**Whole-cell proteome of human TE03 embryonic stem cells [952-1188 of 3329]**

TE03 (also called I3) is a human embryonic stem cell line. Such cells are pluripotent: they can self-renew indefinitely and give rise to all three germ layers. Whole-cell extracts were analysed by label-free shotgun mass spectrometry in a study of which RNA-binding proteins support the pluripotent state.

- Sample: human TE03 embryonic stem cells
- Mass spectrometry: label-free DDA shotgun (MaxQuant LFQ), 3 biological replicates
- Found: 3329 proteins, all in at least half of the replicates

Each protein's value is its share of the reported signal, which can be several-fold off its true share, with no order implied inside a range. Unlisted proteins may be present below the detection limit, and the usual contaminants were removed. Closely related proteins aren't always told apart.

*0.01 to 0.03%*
- Costars family protein ABRACL (ABRACL) [Q9P1F3]
- Medium-chain specific acyl-CoA dehydrogenase, mitochondrial (ACADM) [P11310]
- Afadin (AFDN) [P55196]
- Apoptosis-inducing factor 1, mitochondrial (AIFM1) [O95831]
- Aminoacyl tRNA synthase complex-interacting multifunctional protein 2 (AIMP2) [Q13155]
- GTP:AMP phosphotransferase AK3, mitochondrial (AK3) [Q9UIJ7]
- Adenylate kinase 4, mitochondrial (AK4) [P27144]
- Aldehyde dehydrogenase X, mitochondrial (ALDH1B1) [P30837]
- Aldehyde dehydrogenase, mitochondrial (ALDH2) [P05091]
- Aldehyde dehydrogenase family 3 member A2 (ALDH3A2) [P51648]
- Methylmalonate-semialdehyde/malonate-semialdehyde dehydrogenase [acylating], mitochondrial (ALDH6A1) [Q02252]
- Alkaline phosphatase, tissue-nonspecific isozyme (ALPL) [P05186]
- Ankyrin-3 (ANK3) [Q12955]
- Annexin A11 (ANXA11) [P50995]
- Annexin A7 (ANXA7) [P20073]
- AP-1 complex subunit gamma-1 (AP1G1) [O43747]
- AP-3 complex subunit delta-1 (AP3D1) [O14617]
- ADP-ribosylation factor 4 (ARF4) [P18085]
- ADP-ribosylation factor-like protein 3 (ARL3) [P36405]
- Actin-related protein 2/3 complex subunit 1A (ARPC1A) [Q92747]
- Argininosuccinate synthase (ASS1) [P00966]
- ATPase family AAA domain-containing protein 3A (ATAD3A) [Q9NVI7]
- ATP synthase F(0) complex subunit f, mitochondrial (ATP5MF-PTCD1) [C9JJT5]
- Ataxin-10 (ATXN10) [Q9UBB4]
- Large proline-rich protein BAG6 (BAG6) [P46379]
- BRCA2 and CDKN1A-interacting protein (BCCIP) [Q9P287]
- Ribosome biogenesis protein BRX1 homolog (BRIX1) [Q8TDN6]
- eIF5-mimic protein 2 (BZW1) [Q7L1Q6]
- Histone-arginine methyltransferase CARM1 (CARM1) [Q86X55]
- PAT complex subunit CCDC47 (CCDC47) [Q96A33]
- CD9 antigen (CD9) [P21926]
- Cell division cycle 5-like protein (CDC5L) [Q99459]
- Cadherin-1 (CDH1) [P12830]
- N-acylneuraminate cytidylyltransferase (CMAS) [Q8NFW8]
- Coatomer subunit gamma-2 (COPG2) [Q9UBF2]
- COP9 signalosome complex subunit 4 (COPS4) [Q9BT78]
- COP9 signalosome complex subunit 6 (COPS6) [Q7L5N1]
- Coronin-1B (CORO1B) [Q9BR76]
- Cytochrome c oxidase subunit 6B1 (COX6B1) [P14854]
- Copine-1 (CPNE1) [Q99829]
- Cleavage and polyadenylation specificity factor subunit 1 (CPSF1) [Q10570]
- Probable serine carboxypeptidase CPVL (CPVL) [Q9H3G5]
- Dynactin subunit 2 (DCTN2) [Q13561]
- L-xylulose reductase (DCXR) [Q7Z4W1]
- N(G),N(G)-dimethylarginine dimethylaminohydrolase 1 (DDAH1) [O94760]
- ATP-dependent RNA helicase DDX19A (DDX19A/DDX19B) [Q9NUU7]
- ATP-dependent RNA helicase DDX42 (DDX42) [Q86XP3]
- 2,4-dienoyl-CoA reductase [(3E)-enoyl-CoA-producing], mitochondrial (DECR1) [Q16698]
- DnaJ homolog subfamily C member 8 (DNAJC8) [O75937]
- Dipeptidyl peptidase 3 (DPP3) [Q9NY33]
- Desmoplakin (DSP) [P15924]
- Cytoplasmic dynein 1 intermediate chain 2 (DYNC1I2) [Q13409]
- Delta(3,5)-Delta(2,4)-dienoyl-CoA isomerase, mitochondrial (ECH1) [Q13011]
- Eukaryotic translation elongation factor 1 epsilon-1 (EEF1E1) [O43324]
- Eukaryotic translation initiation factor 2A (EIF2A) [Q9BY44]
- Eukaryotic translation initiation factor 3 subunit H (EIF3H) [O15372]
- Eukaryotic translation initiation factor 4E (EIF4E) [P06730]
- Eukaryotic translation initiation factor 4 gamma 2 (EIF4G2) [P78344]
- Eukaryotic translation initiation factor 5 (EIF5) [P55010]
- Eukaryotic translation initiation factor 5B (EIF5B) [O60841]
- Emerin (EMD) [P50402]
- Echinoderm microtubule-associated protein-like 4 (EML4) [Q9HC35]
- Band 4.1-like protein 2 (EPB41L2) [O43491]
- Epoxide hydrolase 1 (EPHX1) [P07099]
- Endoplasmic reticulum aminopeptidase 1 (ERAP1) [Q9NZ08]
- Junctional adhesion molecule A (F11R) [Q9Y624]
- Protein FAM98B (FAM98B) [Q52LJ0]
- Ubiquitin-like FUBI-ribosomal protein eS30 fusion protein (FAU) [P62861]
- Flotillin-1 (FLOT1) [O75955]
- Gem-associated protein 5 (GEMIN5) [Q8TEQ6]
- Gamma-glutamylcyclotransferase (GGCT) [O75223]
- Histone H1.3 (H1-3) [P16402]
- Histidine--tRNA ligase, cytoplasmic (HARS1) [P12081]
- Histone acetyltransferase type B catalytic subunit (HAT1) [O14929]
- Hepatoma-derived growth factor (HDGF) [P51858]
- HEAT repeat-containing protein 1 (HEATR1) [Q9H583]
- HLA class I histocompatibility antigen, C alpha chain (HLA-C) [P10321]
- Cation-independent mannose-6-phosphate receptor (IGF2R) [P11717]
- Importin-4 (IPO4) [Q8TEX9]
- Ras GTPase-activating-like protein IQGAP2 (IQGAP2) [Q13576]
- Ubiquitin-like protein ISG15 (ISG15) [P05161]
- Junction plakoglobin (JUP) [P14923]
- Importin subunit alpha-3 (KPNA4) [O00629]
- Importin subunit alpha-7 (KPNA6) [O60684]
- Legumain (LGMN) [Q99538]
- Lysophosphatidylcholine acyltransferase 1 (LPCAT1) [Q8NF37]
- Lipoma-preferred partner (LPP) [Q93052]
- Lipopolysaccharide-responsive and beige-like anchor protein (LRBA) [P50851]
- U6 snRNA-associated Sm-like protein LSm2 (LSM2) [Q9Y333]
- U6 snRNA-associated Sm-like protein LSm4 (LSM4) [Q9Y4Z0]
- Putative RNA-binding protein Luc7-like 2 (LUC7L2) [Q9Y383]
- Dual specificity mitogen-activated protein kinase kinase 2 (MAP2K2) [P36507]
- MARCKS-related protein (MARCKSL1) [P49006]
- NAD-dependent malic enzyme, mitochondrial (ME2) [P23368]
- Methionine aminopeptidase 1 (METAP1) [P53582]
- MMS19 nucleotide excision repair protein homolog (MMS19) [Q96T76]
- Mannosyl-oligosaccharide glucosidase (MOGS) [Q13724]
- Metallothionein-1X (MT1X/MT2A/MT1G) [P80297]
- Metastasis-associated protein MTA3 (MTA3) [Q9BTC8]
- Myelin expression factor 2 (MYEF2) [Q9P2K5]
- MYG1 exonuclease (MYG1) [Q9HB07]
- NEDD8-activating enzyme E1 regulatory subunit (NAE1) [Q13564]
- N-acetylneuraminate-9-phosphate synthase (NANS) [Q9NR45]
- Alpha-soluble NSF attachment protein (NAPA) [P54920]
- Condensin complex subunit 1 (NCAPD2) [Q15021]
- Nuclear cap-binding protein subunit 1 (NCBP1) [Q09161]
- NADH-ubiquinone oxidoreductase 75 kDa subunit, mitochondrial (NDUFS1) [P28331]
- NADH dehydrogenase [ubiquinone] iron-sulfur protein 3, mitochondrial (NDUFS3) [O75489]
- Nestin (NES) [P48681]
- Na(+)/H(+) exchange regulatory cofactor NHE-RF1 (NHERF1) [O14745]
- Nucleolar and coiled-body phosphoprotein 1 (NOLC1) [Q14978]
- 28S rRNA (cytosine(4447)-C(5))-methyltransferase (NOP2) [P46087]
- Nucleoplasmin-3 (NPM3) [O75607]
- Nucleobindin-1 (NUCB1) [Q02818]
- NudC domain-containing protein 1 (NUDCD1) [Q96RS6]
- Nuclear pore complex protein Nup160 (NUP160) [Q12769]
- Serine/threonine-protein kinase OSR1 (OXSR1) [O95747]
- Polyadenylate-binding protein 4 (PABPC4) [Q13310]
- Platelet-activating factor acetylhydrolase IB subunit alpha2 (PAFAH1B2) [P68402]
- Serine/threonine-protein kinase PAK 1 (PAK1) [Q13153]
- Phosphoenolpyruvate carboxykinase [GTP], mitochondrial (PCK2) [Q16822]
- 28 kDa heat- and acid-stable phosphoprotein (PDAP1) [Q13442]
- Sister chromatid cohesion protein PDS5 homolog A (PDS5A) [Q29RF7]
- Proline-, glutamic acid- and leucine-rich protein 1 (PELP1) [Q8IZL8]
- 14 kDa phosphohistidine phosphatase (PHPT1) [Q9NRX4]
- Phosphatidylinositol transfer protein beta isoform (PITPNB) [P48739]
- DNA-directed RNA polymerase II subunit RPB2 (POLR2B) [P30876]
- Protein phosphatase 1B (PPM1B) [O75688]
- Protein phosphatase 1G (PPM1G) [O15355]
- Serine/threonine-protein phosphatase PP1-beta catalytic subunit (PPP1CB) [P62140]
- Serine/threonine-protein phosphatase 2A 55 kDa regulatory subunit B alpha isoform (PPP2R2A) [P63151]
- Serine/threonine-protein phosphatase 5 (PPP5C) [P53041]
- Phosphoribosyl pyrophosphate synthase-associated protein 2 (PRPSAP2) [O60256]
- Serine/threonine-protein phosphatase 2A activator (PTPA) [Q15257]
- Tyrosine-protein phosphatase non-receptor type 11 (PTPN11) [Q06124]
- Pyrroline-5-carboxylate reductase 1, mitochondrial (PYCR1) [P32322]
- Ras-related protein Rab-14 (RAB14) [P61106]
- Ras-related protein Ral-A (RALA) [P11233]
- Ras-related protein Rap-1b (RAP1B/RAP1BL) [P61224]
- RNA-binding protein 14 (RBM14) [Q96PK6]
- RNA-binding protein 39 (RBM39) [Q14498]
- RNA-binding protein 4 (RBM4/RBM4B) [Q9BWF3]
- Reticulocalbin-2 (RCN2) [Q14257]
- Ribonuclease inhibitor (RNH1) [P13489]
- Phosphatidylinositol-3-phosphatase SAC1 (SACM1L) [Q9NTJ5]
- Sal-like protein 4 (SALL4) [Q9UJQ4]
- Histone deacetylase complex subunit SAP18 (SAP18) [O00422]
- Spliceosome associated factor 3, U4/U6 recycling protein (SART3) [Q15020]
- Sec1 family domain-containing protein 1 (SCFD1) [Q8WVM8]
- Protein transport protein Sec24C (SEC24C) [P53992]
- Protein transport protein Sec61 subunit alpha isoform 1 (SEC61A1/SEC61A2) [P61619]
- Splicing factor 3A subunit 2 (SF3A2) [Q15428]
- Sideroflexin-1 (SFXN1) [Q9H9B4]
- Adapter SH3BGRL (SH3BGRL) [O75368]
- S-phase kinase-associated protein 1 (SKP1) [P63208]
- Monocarboxylate transporter 1 (SLC16A1) [P53985]
- Solute carrier family 2, facilitated glucose transporter member 1 (SLC2A1) [P11166]
- Structural maintenance of chromosomes protein 1A (SMC1A) [Q14683]
- Structural maintenance of chromosomes protein 2 (SMC2) [O95347]
- WD40 repeat-containing protein SMU1 (SMU1) [Q2TAY7]
- U5 small nuclear ribonucleoprotein 40 kDa protein (SNRNP40) [Q96DI7]
- U1 small nuclear ribonucleoprotein C (SNRPC) [P09234]
- Sorting nexin-5 (SNX5) [Q9Y5X3]
- Superoxide dismutase [Mn], mitochondrial (SOD2) [P04179]
- Signal recognition particle subunit SRP72 (SRP72) [O76094]
- Serine/arginine repetitive matrix protein 2 (SRRM2) [Q9UQ35]
- Translocon-associated protein subunit delta (SSR4) [P51571]
- Signal transducer and activator of transcription 1-alpha/beta (STAT1) [P42224]
- Serine/threonine-protein kinase 26 (STK26) [Q9P289]
- Stomatin (STOM) [P27105]
- Transcription elongation regulator 1 (TCERG1) [O14776]
- Treacle protein (TCOF1) [Q13428]
- Very-long-chain enoyl-CoA reductase (TECR) [Q9NZ01]
- Transferrin receptor protein 1 (TFRC) [P02786]
- THUMP domain-containing protein 1 (THUMPD1) [Q9NXG2]
- Cytotoxic granule associated RNA binding protein TIA1 (TIA1) [P31483]
- Tight junction protein 2 (TJP2) [Q9UDY2]
- Transmembrane 9 superfamily member 2 (TM9SF2) [Q99805]
- Transmembrane protein 33 (TMEM33) [P57088]
- Tropomodulin-3 (TMOD3) [Q9NYL9]
- Thymosin beta-10 (TMSB10) [P63313]
- Mitochondrial import receptor subunit TOM40 homolog (TOMM40) [O96008]
- DNA topoisomerase 2-beta (TOP2B) [Q02880]
- Tropomyosin alpha-1 chain (TPM1) [P09493]
- Translin (TSN) [Q15631]
- Thiosulfate:glutathione sulfurtransferase (TSTD1) [Q8NFU3]
- Twinfilin-2 (TWF2) [Q6IBS0]
- Thioredoxin domain-containing protein 12 (TXNDC12) [O95881]
- U2 snRNP-associated SURP motif-containing protein (U2SURP) [O15042]
- NEDD8-activating enzyme E1 catalytic subunit (UBA3) [Q8TBC4]
- Ubiquitin-associated protein 2-like (UBAP2L) [Q14157]
- Ubiquitin-conjugating enzyme E2 D3 (UBE2D3/UBE2D2) [P61077]
- NEDD8-conjugating enzyme Ubc12 (UBE2M) [P61081]
- (E3-independent) E2 ubiquitin-conjugating enzyme (UBE2O) [Q9C0C9]
- Uridine 5'-monophosphate synthase (UMPS) [P11172]
- Uroporphyrinogen decarboxylase (UROD) [P06132]
- Ubiquitin carboxyl-terminal hydrolase 10 (USP10) [Q14694]
- Ubiquitin carboxyl-terminal hydrolase 11 (USP11) [P51784]
- Ubiquitin carboxyl-terminal hydrolase 9X (USP9X/USP9Y) [Q93008]
- BUB3-interacting and GLEBS motif-containing protein ZNF207 (ZNF207) [O43670]

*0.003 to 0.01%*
- Mitochondrial inner membrane m-AAA protease component AFG3L2 (AFG3L2) [Q9Y4W6]
- Brefeldin A-inhibited guanine nucleotide-exchange protein 1 (ARFGEF1) [Q9Y6D6]
- ATP synthase peripheral stalk subunit F6, mitochondrial (ATP5PF) [P18859]
- Transcription factor BTF3 homolog 4 (BTF3L4) [Q96K17]
- CDGSH iron-sulfur domain-containing protein 1 (CISD1) [Q9NZ45]
- Cullin-4A (CUL4A) [Q13619]
- Cytochrome P450 2S1 (CYP2S1) [Q96SQ9]
- CXXC motif containing zinc binding protein (CZIB) [Q9NWV4]
- Dynactin subunit 1 (DCTN1) [Q14203]
- Eukaryotic translation initiation factor 1 (EIF1) [P41567]
- Eukaryotic translation initiation factor 3 subunit G (EIF3G) [O75821]
- GTP-binding protein 4 (GTPBP4) [Q9BZE4]
- Lymphoid-specific helicase (HELLS) [Q9NRZ9]
- Hydroxymethylglutaryl-CoA synthase, cytoplasmic (HMGCS1) [Q01581]
- Hypoxanthine-guanine phosphoribosyltransferase (HPRT1) [P00492]
- Leucine-rich repeat-containing protein 40 (LRRC40) [Q9H9A6]
- Melanoma-associated antigen D2 (MAGED2) [Q9UNF1]
- Nuclear pore complex protein Nup50 (NUP50) [Q9UKX7]
- Protein O-GlcNAcase (OGA) [O60502]
- Polyadenylate-binding protein 2 (PABPN1) [Q86U42]
- Protein phosphatase 1 regulatory subunit 12A (PPP1R12A) [O14974]
- Serine/threonine-protein phosphatase 6 regulatory subunit 3 (PPP6R3) [Q5H9R7]
- cGMP-dependent protein kinase 1 (PRKG1) [Q13976]
- Dihydropteridine reductase (QDPR) [P09417]
- DNA repair protein RAD50 (RAD50) [Q92878]
- Replication factor C subunit 3 (RFC3) [P40938]
- Replication factor C subunit 4 (RFC4) [P35249]
- RRP12-like protein (RRP12) [Q5JTH9]
- Mitochondrial adenyl nucleotide antiporter SLC25A24 (SLC25A24) [Q6NUK1]
- U2 small nuclear ribonucleoprotein B'' (SNRPB2) [P08579]
- Sorbitol dehydrogenase (SORD) [Q00796]
- Tubulin-folding cofactor B (TBCB) [Q99426]
- Trinucleotide repeat-containing gene 18 protein (TNRC18) [O15417]
- Mitochondrial import receptor subunit TOM22 homolog (TOMM22) [Q9NS69]
- Tumor protein D52 (TPD52) [E5RFR7]
- WD repeat-containing protein 43 (WDR43) [Q15061]
- Xaa-Pro aminopeptidase 1 (XPNPEP1) [Q9NQW7]